**Transcription factor E2F8 (E2F8), Homo sapiens**

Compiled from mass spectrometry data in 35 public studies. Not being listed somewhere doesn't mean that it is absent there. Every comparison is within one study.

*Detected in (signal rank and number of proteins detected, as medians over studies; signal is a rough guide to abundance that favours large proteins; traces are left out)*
  NALM-6 cells [#3500 of 8100 (1 study)]
  K562 cells [#4000 of 8300 (2 studies, 2900 to 5100)]
  SEM cells [#4600 of 8100 (1 study)]
  NCI-H660 cells [#6600 of 9500 (1 study)]

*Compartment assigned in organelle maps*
  nucleus [NCI-H1568 cells, NCI-H1975 cells, NCI-H2009 cells, NCI-H727 cells]
  nucleosol [HCC827 cells, MCF7 cells, NCI-H322 cells]

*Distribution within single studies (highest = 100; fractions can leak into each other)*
  HCC70 cells 100, HCC1569 cells 85, HCC1954 cells 76, HCC1187 cells 72, down to HCC1937 cells 32
  CAL-51 cells 100, BT-20 cells 100, SUM149PT cells 78, MCF7 cells 64, down to T47D cells 34
  HCC1599 cells 100, MDA-MB-453 cells 82, MDA-MB-231 cells 73, MDA-MB-468 cells 71, down to HCC1937 cells 38
  HPB-ALL cells 100, 380 cells 89, MHH-CALL-3 cells 85, NALL-1 cells 74, down to TALL-104 cells 25

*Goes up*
  polychromatophilic stage vs late basophilic stage, in FACS-sorted erythroid cells from in vitro differentiation of human CD34+ hematopoietic stem and progenitor cells: 2.3-fold (n=4)
  day 2 vs day 0 of neuronal differentiation, in H9 human embryonic stem cells differentiating into induced neurons by NGN2 induction: 1.3-fold (n=2)
  large cell carcinoma vs adenocarcinoma, in early-stage non-small cell lung cancer tumours: 1.6-fold (n=22)
  large cell neuroendocrine carcinoma vs adenocarcinoma, in early-stage non-small cell lung cancer tumours: 3.1-fold (n=10)
  CTCF degradation by IAA (24 h) vs untreated, in human SEM B-cell acute lymphoblastic leukemia cells carrying an auxin-inducible degron on CTCF: 1.4-fold (n=3)
  DON vs untreated, in human U1 promonocytic cells latently infected with HIV-1: 1.9-fold (n=3)
  DON plus prostratin vs untreated, in human U1 promonocytic cells latently infected with HIV-1: 1.7-fold (n=3)
  temozolomide for 3 days vs untreated, in human U251 glioblastoma cells under continuous temozolomide treatment: 3-fold (n=5)
  temozolomide for 6 days vs untreated, in human U251 glioblastoma cells under continuous temozolomide treatment: 2.9-fold (n=5)
  temozolomide for 10 days vs untreated, in human U251 glioblastoma cells under continuous temozolomide treatment: 1.5-fold (n=5)
  DON vs untreated, in human U937 promonocytic cells: 1.5-fold (n=3)

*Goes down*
  gefitinib (24 h) vs untreated, both with control siRNA, in human A431 epidermoid carcinoma cells: 1.4-fold (n=3)
  gefitinib (48 h) vs untreated, both with control siRNA, in human A431 epidermoid carcinoma cells: 1.8-fold (n=3)
  gefitinib (48 h) vs untreated, both with BCL6 siRNA, in human A431 epidermoid carcinoma cells: 1.3-fold (n=3)
  gefitinib-resistant HCC827/GR vs parental HCC827, in human HCC827 lung adenocarcinoma cells: quantified only in HCC827 parental (n=3)
  auxin-induced UPF1 depletion (18 h) vs DMSO, in human HCT116 cells with auxin-inducible degron-tagged UPF1: 1.5-fold (n=5)
  PHD2 and GSTP1 double knockout vs control, in human HT29 colorectal cancer cells: quantified only in Control (n=3)
  10 mM FAC with copper vs untreated, in human Huh7 hepatoma cells: 1.5-fold (n=4)
  WEHI-092 (6 h) vs DMSO, in human MDA-MB-231 breast cancer cells: 1.8-fold (n=5)
  palbociclib (24 h) vs DMSO, in human MM.1S multiple myeloma cells: 3.1-fold (n=2)
  YKL-06-102 (24 h) vs DMSO, in human MM.1S multiple myeloma cells: 2.7-fold (n=2)
  E14 (1 µM, 18 h) vs DMSO, in human MM.1S multiple myeloma cells: 1.6-fold (n=4)
  IFN-γ (48 h) vs no IFN-γ, both with negative control siRNA, in human NCI-H1944 lung adenocarcinoma cells: 1.4-fold (n=3)
  IFN-γ (48 h) vs no IFN-γ, both with PTP4A1 siRNA, in human NCI-H1944 lung adenocarcinoma cells: 2.7-fold (n=3)

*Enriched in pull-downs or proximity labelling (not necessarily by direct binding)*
  MAFG miniTurbo pull-down (DMSO) vs NLS-miniTurbo control, in streptavidin pull-downs of biotinylated proteins from human HEK293T cells expressing miniTurbo fusions: 13-fold (n=2)
  ZNF746 miniTurbo pull-down (DMSO) vs NLS-miniTurbo control, in streptavidin pull-downs of biotinylated proteins from human HEK293T cells expressing miniTurbo fusions: quantified only in ZNF746 DMSO (n=3)
  C/EBPα p42-BirA vs BirA alone, in neutravidin pull-downs of biotinylated proteins from human NB4 cells expressing BirA ligase: quantified only in p42-BirA (n=8)
  C/EBPα p30-BirA vs BirA alone, in neutravidin pull-downs of biotinylated proteins from human NB4 cells expressing BirA ligase: quantified only in p30-BirA (n=4)
  TurboID-TRIM52 pull-down vs TurboID-EGFP pull-down, both untreated, in streptavidin pull-downs of biotinylated proteins from human RKO cells expressing TurboID-TRIM52 vs streptavidin pull-downs of biotinylated proteins from human RKO cells expressing TurboID-EGFP: quantified only in TRIM52 untreated (n=3)
  TurboID-TRIM52 pull-down vs TurboID-EGFP pull-down, both with epoxomicin, in streptavidin pull-downs of biotinylated proteins from human RKO cells expressing TurboID-TRIM52 vs streptavidin pull-downs of biotinylated proteins from human RKO cells expressing TurboID-EGFP: 3.8-fold (n=3)

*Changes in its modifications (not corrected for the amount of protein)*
  S102 phosphorylation (A0AVK6): hypoxia and glucose deprivation vs normoxia and glucose-replete, in human 5637 bladder cancer cells: quantified only in 5637 normoxia (n=3)
  S102 phosphorylation (A0AVK6): copanlisib plus subasumstat (24 h) vs vehicle control (24 h), in human pancreatic ductal adenocarcinoma cells: 1.9-fold lower (n=3)
  S358 phosphorylation (A0AVK6): 10% serum (10 min) vs untreated, in human MIA PaCa-2 cells: 30-fold lower (n=4)
  S413 phosphorylation (A0AVK6): HBSS starvation (1 h) vs fed DMEM, in human A549 cells: 2.2-fold higher (n=6)
  S413 phosphorylation (A0AVK6): 30 min anti-IgM stimulation vs unstimulated, both with DMSO solvent, in human BL-2 Burkitt lymphoma cells: 1.4-fold lower (n=2)
  S413 phosphorylation (A0AVK6): orthochromatic stage vs polychromatophilic stage, in FACS-sorted erythroid cells from in vitro differentiation of human CD34+ hematopoietic stem and progenitor cells: 3-fold lower (n=4)
  S417 phosphorylation (A0AVK6): MRTX1257 (24 h) vs DMSO, in human NCI-H358 lung cancer cells: 2.4-fold lower (n=4)
  S417 phosphorylation (A0AVK6): 8 days vs 0 min of differentiation, in human pluripotent stem cells differentiating into cerebral organoids: 1.7-fold lower (n=4)
  S664 phosphorylation (A0AVK6): DYRK1A(WT)-SFB overexpression vs parental, in human RPE-1 retinal pigment epithelial cells: 4.2-fold lower (n=4)
  S664 phosphorylation (A0AVK6): kinase-dead DYRK1A(K188R)-SFB vs wild-type DYRK1A-SFB overexpression, in human RPE-1 retinal pigment epithelial cells: 5.6-fold higher (n=4)
  S68 phosphorylation (A0AVK6): DYRK1A(WT)-SFB overexpression vs parental, in human RPE-1 retinal pigment epithelial cells: 1.4-fold higher (n=4)
  S68 phosphorylation (A0AVK6): kinase-dead DYRK1A(K188R)-SFB vs wild-type DYRK1A-SFB overexpression, in human RPE-1 retinal pigment epithelial cells: 1.9-fold lower (n=4)
  S71 phosphorylation (A0AVK6): lapatinib (24 h) vs DMSO, in human OE19 oesophageal adenocarcinoma cells: 2.1-fold lower (n=3)
  S71 phosphorylation (A0AVK6): vvDD-IL2 vaccinia virus infection vs mock, in human PANC-1 pancreatic carcinoma cells: 2-fold lower (n=4)
  S71 phosphorylation (A0AVK6): copanlisib (24 h) vs vehicle control (24 h), in human pancreatic ductal adenocarcinoma cells: 1.7-fold lower (n=3)
  S71 phosphorylation (A0AVK6): copanlisib plus subasumstat (24 h) vs vehicle control (24 h), in human pancreatic ductal adenocarcinoma cells: 1.5-fold lower (n=3)
  S71 phosphorylation (A0AVK6): DYRK1A(WT)-SFB overexpression vs parental, in human RPE-1 retinal pigment epithelial cells: 3.4-fold lower (n=4)
  S71 phosphorylation (A0AVK6): kinase-dead DYRK1A(K188R)-SFB vs wild-type DYRK1A-SFB overexpression, in human RPE-1 retinal pigment epithelial cells: 3.1-fold higher (n=4)
  T43 phosphorylation (A0AVK6): 10% serum (10 min) vs untreated, in human HaCaT cells: 28-fold higher (n=4)
  T43 phosphorylation (A0AVK6): 10% serum (10 min) vs untreated, in human MIA PaCa-2 cells: 5-fold lower (n=4)
  T58 phosphorylation (A0AVK6): 30 min anti-IgM stimulation vs unstimulated, both with DMSO solvent, in human BL-2 Burkitt lymphoma cells: 1.5-fold lower (n=2)
  T58 phosphorylation (A0AVK6): vvDD-IL2 vaccinia virus infection vs mock, in human PANC-1 pancreatic carcinoma cells: 1.6-fold lower (n=4)
  T812 phosphorylation (A0AVK6): 10% serum (10 min) vs untreated, in human DLD-1 cells: 5.6-fold higher (n=4)